Schizosaccharomyces pombe Large ribosomal subunit protein P1B (rpp102) [P17477]

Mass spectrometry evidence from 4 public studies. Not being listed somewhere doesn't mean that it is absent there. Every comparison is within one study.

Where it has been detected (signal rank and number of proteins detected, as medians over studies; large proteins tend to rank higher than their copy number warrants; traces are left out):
* cultured cells  no. 180 of 1800 (2 studies, 87 to 270)

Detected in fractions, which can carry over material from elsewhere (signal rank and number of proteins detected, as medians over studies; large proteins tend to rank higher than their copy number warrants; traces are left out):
* cultured cells, culture medium  no. 500 of 2800 (1 study)

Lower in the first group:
* thiamine (4 h, slp1 repression) vs 0 h, in fission yeast p41-nmt1:slp1 cells grown in EMM: 1.5-fold (n=4)
* thiamine (5 h, slp1 repression) vs 0 h, in fission yeast p41-nmt1:slp1 cells grown in EMM: 1.6-fold (n=4)
* thiamine (6 h, slp1 repression) vs 0 h, in fission yeast p41-nmt1:slp1 cells grown in EMM: 2.3-fold (n=4)
* phosphate-free medium for 8 h vs before starvation, in Schizosaccharomyces pombe whole-cell lysates: 2.2-fold
* phosphate-free medium for 12 h vs before starvation, in Schizosaccharomyces pombe whole-cell lysates: 2.9-fold
* phosphate-free medium for 24 h vs before starvation, in Schizosaccharomyces pombe whole-cell lysates: 4.3-fold
* phosphate starvation for 12 h vs phosphate-replete medium, in culture medium of Schizosaccharomyces pombe cells grown in defined synthetic medium for 12 h: 2.5-fold (n=3)